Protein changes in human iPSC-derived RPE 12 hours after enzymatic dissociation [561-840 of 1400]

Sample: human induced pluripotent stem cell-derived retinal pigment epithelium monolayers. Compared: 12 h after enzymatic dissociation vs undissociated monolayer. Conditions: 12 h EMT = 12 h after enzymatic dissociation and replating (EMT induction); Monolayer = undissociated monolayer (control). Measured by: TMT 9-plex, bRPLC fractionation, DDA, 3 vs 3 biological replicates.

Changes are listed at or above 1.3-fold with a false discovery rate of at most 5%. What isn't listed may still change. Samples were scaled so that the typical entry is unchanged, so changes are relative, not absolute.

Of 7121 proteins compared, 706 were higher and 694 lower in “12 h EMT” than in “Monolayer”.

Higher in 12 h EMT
WD repeat-containing protein 75 (WDR75) [Q8IWA0]: 1.5×; Ubiquitin-like protein ISG15 (ISG15) [P05161]: 1.5×; Nucleosome assembly protein 1-like 1 (NAP1L1) [P55209]: 1.5×; Actin filament-associated protein 1 (AFAP1) [Q8N556]: 1.5×; Rho guanine nucleotide exchange factor 28 (ARHGEF28) [Q8N1W1]: 1.5×; BTB/POZ domain-containing protein KCTD5 (KCTD5) [Q9NXV2]: 1.5×; Importin-7 (IPO7) [O95373]: 1.5×; Transgelin (TAGLN) [Q01995]: 1.5×; Tissue-type plasminogen activator (PLAT) [P00750]: 1.5×; Histone-lysine N-methyltransferase 2B (KMT2B) [Q9UMN6]: 1.5×.
EH domain-containing protein 2 (EHD2) [Q9NZN4]: 1.5×; DnaJ homolog subfamily A member 1 (DNAJA1) [P31689]: 1.5×; Small ribosomal subunit protein eS28 (RPS28) [P62857]: 1.5×; Probable ATP-dependent RNA helicase DDX5 (DDX5) [P17844]: 1.5×; Protocadherin gamma-C3 (PCDHGC3) [Q9UN70]: 1.5×; Adenylosuccinate synthetase isozyme 2 (ADSS2) [P30520]: 1.5×; Monoglyceride lipase (MGLL) [Q99685]: 1.5×; Eukaryotic translation initiation factor 4 gamma 1 (EIF4G1) [Q04637]: 1.5×; Survival motor neuron protein (SMN1) [Q16637]: 1.5×; Opioid growth factor receptor-like protein 1 (OGFRL1) [Q5TC84]: 1.5×.
BRCA2 and CDKN1A-interacting protein (BCCIP) [Q9P287]: 1.5×; E3 ubiquitin-protein ligase SH3RF1 (SH3RF1) [Q7Z6J0]: 1.5×; ATP-dependent RNA helicase DDX3X (DDX3X/DDX3Y) [O00571]: 1.5×; DNA-directed RNA polymerase I subunit RPA2 (POLR1B) [Q9H9Y6]: 1.5×; SPATS2-like protein (SPATS2L) [Q9NUQ6]: 1.5×; Erbin (ERBIN) [Q96RT1]: 1.5×; NAD(P)H dehydrogenase [quinone] 1 (NQO1) [P15559]: 1.5×; Probable RNA-binding protein 18 (RBM18) [Q96H35]: 1.5×; Scinderin (SCIN) [Q9Y6U3]: 1.5×; Protein PBDC1 (PBDC1) [Q9BVG4]: 1.5×.
Ras-related protein Rab-3B (RAB3B) [P20337]: 1.5×; Nucleolar protein 14 (NOP14) [P78316]: 1.5×; Tumor necrosis factor alpha-induced protein 3 (TNFAIP3) [P21580]: 1.5×; HAUS augmin-like complex subunit 8 (HAUS8) [Q9BT25]: 1.5×; Ketimine reductase mu-crystallin (CRYM) [Q14894]: 1.5×; Kazrin (KAZN) [Q674X7]: 1.5×; Sentrin-specific protease 1 (SENP1) [Q9P0U3]: 1.5×; SERPINE1 mRNA-binding protein 1 (SERBP1) [Q8NC51]: 1.5×; Cold shock domain-containing protein E1 (CSDE1) [O75534]: 1.5×; Rho-related GTP-binding protein RhoC (RHOC) [P08134]: 1.5×.
Galectin-3 (LGALS3) [P17931]: 1.5×; Endothelial differentiation-related factor 1 (EDF1) [O60869]: 1.5×; Ankyrin repeat and SOCS box protein 8 (ASB8) [Q9H765]: 1.5×; Protein RRP5 homolog (PDCD11) [Q14690]: 1.5×; Protein flightless-1 homolog (FLII) [Q13045]: 1.5×; ATP-dependent RNA helicase DDX18 (DDX18) [Q9NVP1]: 1.5×; Carbohydrate sulfotransferase 11 (CHST11/CHST13/CHST12) [Q9NPF2]: 1.5×; Volume-regulated anion channel subunit LRRC8C (LRRC8C) [Q8TDW0]: 1.5×; Kinesin-like protein KIF1B (KIF1B) [O60333]: 1.5×; Neuronal pentraxin receptor (NPTXR) [O95502]: 1.5×.
Telomere-associated protein RIF1 (RIF1) [Q5UIP0]: 1.5×; U3 small nucleolar RNA-interacting protein 2 (RRP9) [O43818]: 1.5×; Eukaryotic translation initiation factor 3 subunit J (EIF3J) [O75822]: 1.5×; Glutaminase kidney isoform, mitochondrial (GLS) [O94925]: 1.5×; E3 ubiquitin-protein ligase HECTD1 (HECTD1) [Q9ULT8]: 1.5×; Neuronal pentraxin-2 (NPTX2) [P47972]: 1.5×; Serine/threonine-protein kinase RIO2 (RIOK2) [Q9BVS4]: 1.5×; Erythroid differentiation-related factor 1 (EDRF1) [Q3B7T1]: 1.5×; Cytosolic 5'-nucleotidase 3A (NT5C3A) [Q9H0P0]: 1.5×; RRP12-like protein (RRP12) [Q5JTH9]: 1.5×.
Nuclear migration protein nudC (NUDC) [Q9Y266]: 1.5×; Heterogeneous nuclear ribonucleoprotein A/B (HNRNPAB) [Q99729]: 1.5×; 2-(3-amino-3-carboxypropyl)histidine synthase subunit 2 (DPH2) [Q9BQC3]: 1.5×; Threonylcarbamoyl-AMP synthase (YRDC) [Q86U90]: 1.5×; Merlin (NF2) [P35240]: 1.5×; Protein PRRC2C (PRRC2C) [Q9Y520]: 1.5×; Chromodomain-helicase-DNA-binding protein 1 (CHD1) [O14646]: 1.5×; Volume-regulated anion channel subunit LRRC8E (LRRC8E) [Q6NSJ5]: 1.5×; HEAT repeat-containing protein 1 (HEATR1) [Q9H583]: 1.5×; Exosome RNA helicase MTR4 (MTREX) [P42285]: 1.5×.
Protein phosphatase 1G (PPM1G) [O15355]: 1.5×; Ras GTPase-activating protein 3 (RASA3) [Q14644]: 1.5×; High affinity cationic amino acid transporter 1 (SLC7A1) [P30825]: 1.5×; DnaJ homolog subfamily C member 7 (DNAJC7) [Q99615]: 1.5×; Protein SAAL1 (SAAL1) [Q96ER3]: 1.5×; Splicing regulator SDE2 (SDE2) [Q6IQ49]: 1.5×; Heat shock cognate 71 kDa protein (HSPA8) [P11142]: 1.5×; Terminal uridylyltransferase 7 (TUT7) [Q5VYS8]: 1.5×; Suppressor of SWI4 1 homolog (PPAN) [Q9NQ55]: 1.5×; Rho GTPase-activating protein 29 (ARHGAP29) [Q52LW3]: 1.5×.
N-alpha-acetyltransferase 10 (NAA10) [P41227]: 1.5×; SH3 domain-binding protein 5 (SH3BP5) [O60239]: 1.5×; Protein arginine N-methyltransferase 1 (PRMT1) [Q99873]: 1.5×; Nucleolar MIF4G domain-containing protein 1 (NOM1) [Q5C9Z4]: 1.5×; Exportin-6 (XPO6) [Q96QU8]: 1.5×; Guanine nucleotide-binding protein-like 3 (GNL3) [Q9BVP2]: 1.5×; CDK-activating kinase assembly factor MAT1 (MNAT1) [P51948]: 1.5×; Coronin-1C (CORO1C) [Q9ULV4]: 1.5×; Polyadenylate-binding protein 4 (PABPC4) [Q13310]: 1.5×; Serine/threonine-protein kinase RIO3 (RIOK3) [O14730]: 1.5×.
Hexokinase-2 (HK2) [P52789]: 1.5×; Glutamate-rich WD repeat-containing protein 1 (GRWD1) [Q9BQ67]: 1.5×; U3 small nucleolar ribonucleoprotein protein IMP4 (IMP4) [Q96G21]: 1.5×; U3 small nucleolar RNA-associated protein 18 homolog (UTP18) [Q9Y5J1]: 1.5×; Keratin, type I cytoskeletal 19 (KRT19) [P08727]: 1.5×; Developmentally-regulated GTP-binding protein 1 (DRG1) [Q9Y295]: 1.4×; Very long chain fatty acid elongase 1 (ELOVL1) [Q9BW60]: 1.4×; Something about silencing protein 10 (UTP3) [Q9NQZ2]: 1.4×; PDZ and LIM domain protein 4 (PDLIM4) [P50479]: 1.4×; Menin (MEN1) [O00255]: 1.4×.
CCHC-type zinc finger nucleic acid binding protein (CNBP) [P62633]: 1.4×; Transforming growth factor beta-1-induced transcript 1 protein (TGFB1I1) [O43294]: 1.4×; U3 small nucleolar RNA-associated protein 25 homolog (UTP25) [Q68CQ4]: 1.4×; p21-activated protein kinase-interacting protein 1 (PAK1IP1) [Q9NWT1]: 1.4×; Vimentin (VIM) [P08670]: 1.4×; mRNA decay activator protein ZFP36L2 (ZFP36L2) [P47974]: 1.4×; tRNA (cytidine(32)/guanosine(34)-2'-O)-methyltransferase (FTSJ1) [Q9UET6]: 1.4×; Chloride intracellular channel protein 1 (CLIC1) [O00299]: 1.4×; tRNA N(3)-cytidine methyltransferase METTL2B (METTL2B) [Q6P1Q9]: 1.4×; Tubulin beta-6 chain (TUBB6) [Q9BUF5]: 1.4×.
Serine/threonine-protein kinase SIK2 (SIK2) [Q9H0K1]: 1.4×; Small subunit processome component 20 homolog (UTP20) [O75691]: 1.4×; DNA replication licensing factor MCM6 (MCM6) [Q14566]: 1.4×; N-alpha-acetyltransferase 50 (NAA50) [Q9GZZ1]: 1.4×; Bystin (BYSL) [Q13895]: 1.4×; Ribosomal RNA-processing protein 7 homolog A (RRP7A/RRP7BP) [Q9Y3A4]: 1.4×; Protein CIP2A (CIP2A) [Q8TCG1]: 1.4×; Nocturnin (NOCT) [Q9UK39]: 1.4×; CCAAT/enhancer-binding protein zeta (CEBPZ) [Q03701]: 1.4×; Protein S100-A11 (S100A11) [P31949]: 1.4×.
Nuclear speckle splicing regulatory protein 1 (NSRP1) [Q9H0G5]: 1.4×; Interleukin-1 receptor accessory protein (IL1RAP) [Q9NPH3]: 1.4×; Ubiquitin thioesterase OTU1 (YOD1) [Q5VVQ6]: 1.4×; Transcription factor 12 (TCF12/TCF4) [Q99081]: 1.4×; Transcription initiation factor TFIID subunit 7 (TAF7) [Q15545]: 1.4×; Actin, cytoplasmic 1 (ACTB) [P60709]: 1.4×; Protein ZNRD2 (ZNRD2) [O60232]: 1.4×; Lysine-specific demethylase 2A (KDM2A) [Q9Y2K7]: 1.4×; S-adenosylmethionine synthase isoform type-2 (MAT2A) [P31153]: 1.4×; FMR1-interacting protein NUFIP2 (NUFIP2) [Q7Z417]: 1.4×.
RNA-binding motif, single-stranded-interacting protein 1 (RBMS1) [P29558]: 1.4×; Unconventional myosin-Ie (MYO1E) [Q12965]: 1.4×; Eukaryotic translation initiation factor 6 (EIF6) [P56537]: 1.4×; Gamma-taxilin (TXLNG) [Q9NUQ3]: 1.4×; Interleukin-6 receptor subunit beta (IL6ST) [P40189]: 1.4×; Transcription elongation factor SPT6 (SUPT6H) [Q7KZ85]: 1.4×; WD repeat-containing protein 36 (WDR36) [Q8NI36]: 1.4×; Fatty acyl-CoA reductase 1 (FAR1) [Q8WVX9]: 1.4×; Eukaryotic translation initiation factor 3 subunit G (EIF3G) [O75821]: 1.4×; Eukaryotic translation initiation factor 2 subunit 1 (EIF2S1) [P05198]: 1.4×.

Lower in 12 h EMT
Protein YIPF1 (YIPF1) [Q9Y548]: 1.7×; Ribulose-phosphate 3-epimerase (RPE/RPEL1) [Q96AT9]: 1.7×; Battenin (CLN3) [Q13286]: 1.7×; Insulin receptor (INSR) [P06213]: 1.7×; G protein-regulated inducer of neurite outgrowth 1 (GPRIN1) [Q7Z2K8]: 1.7×; Low-density lipoprotein receptor-related protein 8 (LRP8) [Q14114]: 1.7×; Brefeldin A-inhibited guanine nucleotide-exchange protein 3 (ARFGEF3) [Q5TH69]: 1.7×; Tetraspanin-2 (TSPAN2) [O60636]: 1.7×; Adhesion G protein-coupled receptor L3 (ADGRL3) [Q9HAR2]: 1.6×.
Transmembrane protein 98 (TMEM98) [Q9Y2Y6]: 1.6×; Angiogenin (ANG) [P03950]: 1.6×; Coiled-coil domain-containing protein 28A (CCDC28A) [Q8IWP9]: 1.6×; SH3 and multiple ankyrin repeat domains protein 2 (SHANK2) [Q9UPX8]: 1.6×; Cathepsin K (CTSK) [P43235]: 1.6×; Multidrug and toxin extrusion protein 1 (SLC47A1) [Q96FL8]: 1.6×; Carbonic anhydrase 14 (CA14) [Q9ULX7]: 1.6×; Fibronectin (FN1) [P02751]: 1.6×; Transmembrane protein 94 (TMEM94) [Q12767]: 1.6×.
A disintegrin and metalloproteinase with thrombospondin motifs 1 (ADAMTS1) [Q9UHI8]: 1.6×; Sortilin (SORT1) [Q99523]: 1.6×; Biglycan (BGN) [P21810]: 1.6×; Tetraspanin-9 (TSPAN9) [O75954]: 1.6×; Carbohydrate sulfotransferase 14 (CHST14) [Q8NCH0]: 1.6×; Integral membrane protein 2C (ITM2C) [Q9NQX7]: 1.6×; E3 ubiquitin-protein ligase RNF130 (RNF130) [Q86XS8]: 1.6×; Divergent protein kinase domain 2A (DIPK2A) [Q8NDZ4]: 1.6×; Nicastrin (NCSTN) [Q92542]: 1.6×.
Sal-like protein 2 (SALL2) [Q9Y467]: 1.6×; Succinyl-CoA:glutarate CoA-transferase (SUGCT) [Q9HAC7]: 1.6×; Receptor-type tyrosine-protein phosphatase U (PTPRU) [Q92729]: 1.6×; Desmoglein-2 (DSG2) [Q14126]: 1.6×; Matrix metalloproteinase-14 (MMP14) [P50281]: 1.6×; Plasma membrane calcium-transporting ATPase 3 (ATP2B3) [Q16720]: 1.6×; Tectonic-1 (TCTN1) [Q2MV58]: 1.6×; Guanine nucleotide-binding protein G(I)/G(S)/G(O) subunit gamma-5 (GNG5) [P63218]: 1.6×; Zinc transporter ZIP6 (SLC39A6) [Q13433]: 1.6×.
Leucine-rich repeat neuronal protein 2 (LRRN2) [O75325]: 1.6×; Cell adhesion molecule 1 (CADM1) [Q9BY67]: 1.6×; Kelch-like protein 3 (KLHL3) [Q9UH77]: 1.6×; Myosin light chain 1/3, skeletal muscle isoform (MYL1) [P05976]: 1.6×; Prosaposin (PSAP) [P07602]: 1.6×; Beta-1,4-galactosyltransferase 4 (B4GALT4) [O60513]: 1.6×; Band 4.1-like protein 4B (EPB41L4B) [Q9H329]: 1.6×; Spermatogenesis-associated protein 31D1 (SPATA31D1) [Q6ZQQ2]: 1.6×; Solute carrier family 2, facilitated glucose transporter member 1 (SLC2A1) [P11166]: 1.6×.
Large neutral amino acids transporter small subunit 1 (SLC7A5) [Q01650]: 1.6×; E3 ubiquitin-protein ligase Praja-2 (PJA2) [O43164]: 1.6×; Tetraspanin-13 (TSPAN13) [O95857]: 1.6×; Netrin receptor UNC5B (UNC5B) [Q8IZJ1]: 1.6×; Fibrinogen silencer-binding protein (FSBP) [O95073]: 1.6×; Protein ELFN1 (ELFN1) [P0C7U0]: 1.6×; CD81 antigen (CD81) [P60033]: 1.6×; Adipocyte enhancer-binding protein 1 (AEBP1) [Q8IUX7]: 1.6×; Low-density lipoprotein receptor-related protein 2 (LRP2) [P98164]: 1.6×.
Integrin alpha-V (ITGAV) [P06756]: 1.6×; Cytoplasmic dynein 2 intermediate chain 2 (DYNC2I2) [Q96EX3]: 1.6×; DnaJ homolog subfamily C member 3 (DNAJC3) [Q13217]: 1.6×; Carbonic anhydrase 9 (CA9) [Q16790]: 1.6×; UDP-sugar transporter protein SLC35A5 (SLC35A5) [Q9BS91]: 1.6×; Junctional adhesion molecule A (F11R) [Q9Y624]: 1.6×; Tetraspanin-6 (TSPAN6) [O43657]: 1.6×; Contactin-associated protein 1 (CNTNAP1) [P78357]: 1.6×; Calsyntenin-3 (CLSTN3) [Q9BQT9]: 1.6×.
Ephrin type-B receptor 4 (EPHB4) [P54760]: 1.6×; Protein lin-7 homolog A (LIN7A) [O14910]: 1.6×; Receptor-type tyrosine-protein phosphatase F (PTPRF) [P10586]: 1.6×; Prolow-density lipoprotein receptor-related protein 1 (LRP1) [Q07954]: 1.6×; E3 ubiquitin-protein ligase RNF149 (RNF149) [Q8NC42]: 1.6×; Guanine nucleotide-binding protein G(I)/G(S)/G(O) subunit gamma-11 (GNG11/GNGT2) [P61952]: 1.6×; Attractin (ATRN) [O75882]: 1.6×; Tyrosinase (TYR) [P14679]: 1.6×; Cytochrome P450 4V2 (CYP4V2) [Q6ZWL3]: 1.6×.
E3 ubiquitin-protein ligase RNF146 (RNF146) [Q9NTX7]: 1.6×; Collagen alpha-1(III) chain (COL3A1) [P02461]: 1.6×; Laminin subunit alpha-3 (LAMA3) [Q16787]: 1.6×; Vesicle-associated membrane protein 5 (VAMP5) [O95183]: 1.6×; Cell adhesion molecule 2 (CADM2) [Q8N3J6]: 1.5×; Laminin subunit beta-2 (LAMB2) [P55268]: 1.5×; Pleckstrin homology domain-containing family A member 6 (PLEKHA6) [Q9Y2H5]: 1.5×; Dynein axonemal assembly factor 4 (DNAAF4) [Q8WXU2]: 1.5×; Ladinin-1 (LAD1) [O00515]: 1.5×.
Protein CREG1 (CREG1) [O75629]: 1.5×; Pre-mRNA-processing factor 40 homolog B (PRPF40B) [Q6NWY9]: 1.5×; Choline transporter-like protein 1 (SLC44A1) [Q8WWI5]: 1.5×; Complement C3 (C3) [P01024]: 1.5×; Glutamine synthetase (GLUL) [P15104]: 1.5×; Kinase suppressor of Ras 1 (KSR1) [Q8IVT5]: 1.5×; Glutathione hydrolase 1 proenzyme (GGT1/GGT3P/GGT2P) [P19440]: 1.5×; F-actin-uncapping protein LRRC16A (CARMIL1) [Q5VZK9]: 1.5×; Cysteine-rich secretory protein LCCL domain-containing 2 (CRISPLD2) [Q9H0B8]: 1.5×.
Catenin beta-1 (CTNNB1) [P35222]: 1.5×; Ras-related GTP-binding protein B (RRAGB) [Q5VZM2]: 1.5×; Voltage-gated hydrogen channel 1 (HVCN1) [Q96D96]: 1.5×; Sortilin-related receptor (SORL1) [Q92673]: 1.5×; Protein kinase C theta type (PRKCQ) [Q04759]: 1.5×; Intercellular adhesion molecule 1 (ICAM1) [P05362]: 1.5×; MAGUK p55 subfamily member 2 (MPP2) [Q14168]: 1.5×; Vitamin K-dependent protein S (PROS1) [P07225]: 1.5×; Histone acetyltransferase KAT2B (KAT2B) [Q92831]: 1.5×.
LYR motif-containing protein 1 (LYRM1) [O43325]: 1.5×; Fatty acid desaturase 3 (FADS3) [Q9Y5Q0]: 1.5×; Guanine nucleotide-binding protein G(I)/G(S)/G(O) subunit gamma-2 (GNG2) [P59768]: 1.5×; Ectonucleotide pyrophosphatase/phosphodiesterase family member 1 (ENPP1) [P22413]: 1.5×; Cathepsin L2 (CTSV) [O60911]: 1.5×; Receptor-type tyrosine-protein phosphatase delta (PTPRD) [P23468]: 1.5×; Plakophilin-4 (PKP4) [Q99569]: 1.5×; Iron-responsive element-binding protein 2 (IREB2) [P48200]: 1.5×; Transmembrane 7 superfamily member 3 (TM7SF3) [Q9NS93]: 1.5×.
Cadherin EGF LAG seven-pass G-type receptor 1 (CELSR1) [Q9NYQ6]: 1.5×; Histone H1.2 (H1-2) [P16403]: 1.5×; Pituitary tumor-transforming gene 1 protein-interacting protein (PTTG1IP) [P53801]: 1.5×; Probable E3 ubiquitin-protein ligase DTX3 (DTX3) [Q8N9I9]: 1.5×; DNA (cytosine-5)-methyltransferase 3A (DNMT3A) [Q9Y6K1]: 1.5×; Band 4.1-like protein 4A (EPB41L4A) [Q9HCS5]: 1.5×; Gamma-secretase subunit APH-1A (APH1A) [Q96BI3]: 1.5×; Mitochondrial import inner membrane translocase subunit Tim8 A (TIMM8A) [O60220]: 1.5×; Barrier-to-autointegration factor (BANF1) [O75531]: 1.5×.
Palmitoyl-protein thioesterase 1 (PPT1) [P50897]: 1.5×; Rab effector MyRIP (MYRIP) [Q8NFW9]: 1.5×; Guanine nucleotide-binding protein G(I)/G(S)/G(T) subunit beta-3 (GNB3) [P16520]: 1.5×; Teneurin-2 (TENM2) [Q9NT68]: 1.5×; Phytanoyl-CoA dioxygenase, peroxisomal (PHYH) [O14832]: 1.5×; E3 ubiquitin-protein ligase RNF13 (RNF13) [O43567]: 1.5×; NEDD4-like E3 ubiquitin-protein ligase WWP1 (WWP1) [Q9H0M0]: 1.5×; Protein crumbs homolog 2 (CRB2) [Q5IJ48]: 1.5×; Protein NYNRIN (NYNRIN) [Q9P2P1]: 1.5×.
U11/U12 small nuclear ribonucleoprotein 35 kDa protein (SNRNP35) [Q16560]: 1.5×; Receptor tyrosine-protein kinase erbB-2 (ERBB2) [P04626]: 1.5×; Neuromodulin (GAP43) [P17677]: 1.5×; Tyrosine-protein kinase transmembrane receptor ROR2 (ROR2) [Q01974]: 1.5×; Protein NipSnap homolog 1 (NIPSNAP1) [Q9BPW8]: 1.5×; Tetraspanin-10 (TSPAN10) [Q9H1Z9]: 1.5×; Reelin (RELN) [P78509]: 1.5×; Osteopetrosis-associated transmembrane protein 1 (OSTM1) [Q86WC4]: 1.5×; CD82 antigen (CD82) [P27701]: 1.5×.
Glycoprotein integral membrane protein 1 (GINM1) [Q9NU53]: 1.5×; dTDP-D-glucose 4,6-dehydratase (TGDS) [O95455]: 1.5×; C-type mannose receptor 2 (MRC2) [Q9UBG0]: 1.5×; Chloride channel protein 2 (CLCN2) [P51788]: 1.5×; Presenilin-2 (PSEN2) [P49810]: 1.5×.